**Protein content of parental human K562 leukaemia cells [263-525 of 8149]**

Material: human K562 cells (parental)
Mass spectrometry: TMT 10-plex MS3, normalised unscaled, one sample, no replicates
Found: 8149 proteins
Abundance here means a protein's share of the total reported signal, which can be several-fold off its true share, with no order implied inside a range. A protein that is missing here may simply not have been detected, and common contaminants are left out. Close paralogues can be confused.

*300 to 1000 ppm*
symbol	protein_name
ABCF2	ATP-binding cassette sub-family F member 2
ACAT1	Acetyl-CoA acetyltransferase, mitochondrial
ACTC1	Actin, alpha cardiac muscle 1
ACTL6A	Actin-like protein 6A
ACTN1	Alpha-actinin-1
ADAR	Double-stranded RNA-specific adenosine deaminase
AFDN	Afadin
AFG3L2	Mitochondrial inner membrane m-AAA protease component AFG3L2
AHCTF1	Protein ELYS
AHCY	Adenosylhomocysteinase
AIFM1	Apoptosis-inducing factor 1, mitochondrial
AK2	Adenylate kinase 2, mitochondrial
ALDH1A2	Retinal dehydrogenase 2
ALDOC	Fructose-bisphosphate aldolase C
ANK1	Ankyrin-1
ANP32A	Acidic leucine-rich nuclear phosphoprotein 32 family member A
ANXA5	Annexin A5
AP2B1	AP-2 complex subunit beta
ARCN1	Coatomer subunit delta
ARF1	ADP-ribosylation factor 1
ATAD3A	ATPase family AAA domain-containing protein 3A
ATP6V1A	V-type proton ATPase catalytic subunit A
ATXN2L	Ataxin-2-like protein
BCAP31	B-cell receptor-associated protein 31
BCLAF1	Bcl-2-associated transcription factor 1
BZW2	eIF5-mimic protein 1
C1QBP	Complement component 1 Q subcomponent-binding protein, mitochondrial
CAPN1	Calpain-1 catalytic subunit
CAPN2	Calpain-2 catalytic subunit
CARS	cysteinyl-tRNA synthetase
CAST	Calpastatin
CAT	Catalase
CBSL	cystathionine-beta-synthase like
CBX3	Chromobox protein homolog 3
CDC37	Hsp90 co-chaperone Cdc37
CDK1	Cyclin-dependent kinase 1
CEBPZ	CCAAT/enhancer-binding protein zeta
CENPF	Centromere protein F
CMPK1	UMP-CMP kinase
CNOT1	CCR4-NOT transcription complex subunit 1
COMT	Catechol O-methyltransferase
CRKL	Crk-like protein
CS	Citrate synthase, mitochondrial
CTTN	Src substrate cortactin
DARS	aspartyl-tRNA synthetase
DDB1	DNA damage-binding protein 1
DDX17	Probable ATP-dependent RNA helicase DDX17
DDX19A	ATP-dependent RNA helicase DDX19A
DDX23	Probable ATP-dependent RNA helicase DDX23
DDX39A	ATP-dependent RNA helicase DDX39A
DDX3X	ATP-dependent RNA helicase DDX3X
DHX15	ATP-dependent RNA helicase DHX15
DLAT	Dihydrolipoyllysine-residue acetyltransferase component of pyruvate dehydrogenase complex, mitochondrial
DNAJC2	DnaJ homolog subfamily C member 2
DNAJC7	DnaJ homolog subfamily C member 7
DNM2	Dynamin-2
DOCK11	Dedicator of cytokinesis protein 11
EEA1	Early endosome antigen 1
EEF1D	Elongation factor 1-delta
EFTUD2	116 kDa U5 small nuclear ribonucleoprotein component
EIF2S2	Eukaryotic translation initiation factor 2 subunit 2
EIF4G2	Eukaryotic translation initiation factor 4 gamma 2
EIF5	Eukaryotic translation initiation factor 5
EIF5A	Eukaryotic translation initiation factor 5A-1
EPS15	Epidermal growth factor receptor substrate 15
ESYT1	Extended synaptotagmin-1
ETF1	Eukaryotic peptide chain release factor subunit 1
ETFA	Electron transfer flavoprotein subunit alpha, mitochondrial
FARSB	Phenylalanine--tRNA ligase beta subunit
FDFT1	Squalene synthase
FERMT3	Fermitin family homolog 3
FTH1	Ferritin heavy chain
FUBP1	Far upstream element-binding protein 1
FUS	RNA-binding protein FUS
FXR1	RNA-binding protein FXR1
GAPVD1	GTPase-activating protein and VPS9 domain-containing protein 1
GEMIN5	Gem-associated protein 5
GOLGA3	Golgin subfamily A member 3
GOLGA4	Golgin subfamily A member 4
GOLGB1	Golgin subfamily B member 1
GSPT1	Eukaryotic peptide chain release factor GTP-binding subunit ERF3A
GTF2I	General transcription factor II-I
H3F3A	H3 histone family member 3A
HADHB	Trifunctional enzyme subunit beta, mitochondrial
HCFC1	Host cell factor 1
HDGF	Hepatoma-derived growth factor
HDLBP	Vigilin
HEMGN	Hemogen
HIST1H1E	histone cluster 1 H1 family member e
HK1	Hexokinase-1
HMGB1	High mobility group protein B1
HMGB2	High mobility group protein B2
HNRNPA3	Heterogeneous nuclear ribonucleoprotein A3
HNRNPH1	Heterogeneous nuclear ribonucleoprotein H
HNRNPH3	Heterogeneous nuclear ribonucleoprotein H3
HNRNPUL2	Heterogeneous nuclear ribonucleoprotein U-like protein 2
HSD17B10	3-hydroxyacyl-CoA dehydrogenase type-2
HSPB1	Heat shock protein beta-1
HSPE1	10 kDa heat shock protein, mitochondrial
IARS2	Isoleucine--tRNA ligase, mitochondrial
IDH1	Isocitrate dehydrogenase [NADP] cytoplasmic
ILF2	Interleukin enhancer-binding factor 2
IMPDH2	Inosine-5'-monophosphate dehydrogenase 2
IPO7	Importin-7
IQGAP2	Ras GTPase-activating-like protein IQGAP2
KIF11	Kinesin-like protein KIF11
KIF2C	Kinesin-like protein KIF2C
LAP3	Cytosol aminopeptidase
LARP1	La-related protein 1
LBR	Delta(14)-sterol reductase LBR
LETM1	Mitochondrial proton/calcium exchanger protein
LGALS1	Galectin-1
LRRC59	Leucine-rich repeat-containing protein 59
LUC7L2	Putative RNA-binding protein Luc7-like 2
LUC7L3	Luc7-like protein 3
LYAR	Cell growth-regulating nucleolar protein
MAP1A	Microtubule-associated protein 1A
MAPK1	Mitogen-activated protein kinase 1
MCM2	DNA replication licensing factor MCM2
MCM5	DNA replication licensing factor MCM5
MCM7	DNA replication licensing factor MCM7
MDH1	Malate dehydrogenase, cytoplasmic
MIA3	Transport and Golgi organization protein 1 homolog
MTDH	Protein LYRIC
MTHFD1	C-1-tetrahydrofolate synthase, cytoplasmic
MYBBP1A	Myb-binding protein 1A
MYO18A	myosin XVIIIA
NAP1L1	Nucleosome assembly protein 1-like 1
NARS	asparaginyl-tRNA synthetase
NCAPD2	Condensin complex subunit 1
NCKAP1	Nck-associated protein 1
NDUFS1	NADH-ubiquinone oxidoreductase 75 kDa subunit, mitochondrial
NIPBL	Nipped-B-like protein
NNT	NAD(P) transhydrogenase, mitochondrial
NONO	Non-POU domain-containing octamer-binding protein
NOP56	Nucleolar protein 56
NOP58	Nucleolar protein 58
NPEPPS	Puromycin-sensitive aminopeptidase
NRDC	Nardilysin
NUP153	Nuclear pore complex protein Nup153
NUP210	Nuclear pore membrane glycoprotein 210
NUP98	Nuclear pore complex protein Nup98-Nup96
OAT	Ornithine aminotransferase, mitochondrial
OPA1	Dynamin-like GTPase OPA1, mitochondrial
PABPC1	Polyadenylate-binding protein 1
PARK7	Parkinson disease protein 7
PCM1	Pericentriolar material 1 protein
PCNA	Proliferating cell nuclear antigen
PDS5A	Sister chromatid cohesion protein PDS5 homolog A
PFKP	ATP-dependent 6-phosphofructokinase, platelet type
PGAM1	Phosphoglycerate mutase 1
PHB2	Prohibitin-2
PICALM	Phosphatidylinositol-binding clathrin assembly protein
PNPT1	Polyribonucleotide nucleotidyltransferase 1, mitochondrial
PPIB	Peptidyl-prolyl cis-trans isomerase B
PPID	Peptidyl-prolyl cis-trans isomerase D
PPM1G	Protein phosphatase 1G
PPP2R1A	Serine/threonine-protein phosphatase 2A 65 kDa regulatory subunit A alpha isoform
PREP	Prolyl endopeptidase
PRKCSH	Glucosidase 2 subunit beta
PRPF6	Pre-mRNA-processing factor 6
PRRC2A	Protein PRRC2A
PSAP	Prosaposin
PSIP1	PC4 and SFRS1-interacting protein
PSMA4	Proteasome subunit alpha type-4
PSMA5	Proteasome subunit alpha type-5
PSMC1	26S proteasome regulatory subunit 4
PSMC2	26S proteasome regulatory subunit 7
PSMC5	26S proteasome regulatory subunit 8
PSMD11	26S proteasome non-ATPase regulatory subunit 11
PSMD13	26S proteasome non-ATPase regulatory subunit 13
PSMD3	26S proteasome non-ATPase regulatory subunit 3
PTPN1	Tyrosine-protein phosphatase non-receptor type 1
PUF60	Poly(U)-binding-splicing factor PUF60
QARS	glutaminyl-tRNA synthetase
RAB1A	Ras-related protein Rab-1A
RAN	GTP-binding nuclear protein Ran
RANGAP1	Ran GTPase-activating protein 1
RBM25	RNA-binding protein 25
RBM28	RNA-binding protein 28
RBMX	RNA-binding motif protein, X chromosome
RCC2	Protein RCC2
RDX	Radixin
REXO2	Oligoribonuclease, mitochondrial
RNF213	E3 ubiquitin-protein ligase RNF213
RNH1	Ribonuclease inhibitor
RNPEP	Aminopeptidase B
ROCK2	Rho-associated protein kinase 2
RPA1	Replication protein A 70 kDa DNA-binding subunit
RPL17-C18orf32	RPL17-C18orf32 readthrough
RPL23	Large ribosomal subunit protein uL14
RPL23A	Large ribosomal subunit protein uL23
RPL7A	Large ribosomal subunit protein eL8
RPLP0	Large ribosomal subunit protein uL10
RPN1	Dolichyl-diphosphooligosaccharide--protein glycosyltransferase subunit 1
RPS2	Small ribosomal subunit protein uS5
RPS3A	Small ribosomal subunit protein eS1
RPS4X	Small ribosomal subunit protein eS4, X isoform
RPS6	Small ribosomal subunit protein eS6
RPS7	Small ribosomal subunit protein eS7
RPSA	Small ribosomal subunit protein uS2
RRM1	Ribonucleoside-diphosphate reductase large subunit
RTCB	RNA-splicing ligase RtcB homolog
RUVBL1	RuvB-like 1
RUVBL2	RuvB-like 2
SAE1	SUMO-activating enzyme subunit 1
SAMSN1	SAM domain-containing protein SAMSN-1
SARS	seryl-tRNA synthetase
SART3	Spliceosome associated factor 3, U4/U6 recycling protein
SBDS	Ribosome maturation protein SBDS
SDHA	Succinate dehydrogenase [ubiquinone] flavoprotein subunit, mitochondrial
SEC31A	Protein transport protein Sec31A
SERPINB1	Leukocyte elastase inhibitor
SET	Protein SET
SF3A1	Splicing factor 3A subunit 1
SHMT2	Serine hydroxymethyltransferase, mitochondrial
SLC25A3	Solute carrier family 25 member 3
SLC25A5	ADP/ATP translocase 2
SLK	STE20-like serine/threonine-protein kinase
SMARCC1	SWI/SNF complex subunit SMARCC1
SMARCC2	SWI/SNF complex subunit SMARCC2
SPAG9	C-Jun-amino-terminal kinase-interacting protein 4
SRP68	Signal recognition particle subunit SRP68
SRP72	Signal recognition particle subunit SRP72
SRRM2	Serine/arginine repetitive matrix protein 2
SRRT	Serrate RNA effector molecule homolog
ST13	Hsc70-interacting protein
STAG2	Cohesin subunit SA-2
SUCLG2	Succinate--CoA ligase [GDP-forming] subunit beta, mitochondrial
TBCA	Tubulin-specific chaperone A
TCEA1	Transcription elongation factor A protein 1
TCERG1	Transcription elongation regulator 1
TFRC	Transferrin receptor protein 1
TGM2	Protein-glutamine gamma-glutamyltransferase 2
THOC2	THO complex subunit 2
TIMM44	Mitochondrial import inner membrane translocase subunit TIM44
TMPO	thymopoietin
TNPO1	Transportin-1
TNPO3	Transportin-3
TOMM70	Mitochondrial import receptor subunit TOM70
TP53BP1	TP53-binding protein 1
TPP2	Tripeptidyl-peptidase 2
TROVE2	TROVE domain family member 2
TRRAP	Transformation/transcription domain-associated protein
U2SURP	U2 snRNP-associated SURP motif-containing protein
UBA2	SUMO-activating enzyme subunit 2
UBTF	Nucleolar transcription factor 1
UGGT1	UDP-glucose:glycoprotein glucosyltransferase 1
UPF1	Regulator of nonsense transcripts 1
USP48	Ubiquitin carboxyl-terminal hydrolase 48
UTP20	Small subunit processome component 20 homolog
VAPA	Vesicle-associated membrane protein-associated protein A
VASP	Vasodilator-stimulated phosphoprotein
VPS13C	Intermembrane lipid transfer protein VPS13C
VPS35	Vacuolar protein sorting-associated protein 35
VRK1	Serine/threonine-protein kinase VRK1
WDR1	WD repeat-containing protein 1
WDR3	WD repeat-containing protein 3
XPO7	Exportin-7
YBX1	Y-box-binding protein 1
YWHAH	14-3-3 protein eta
YWHAQ	14-3-3 protein theta
ZNF638	Zinc finger protein 638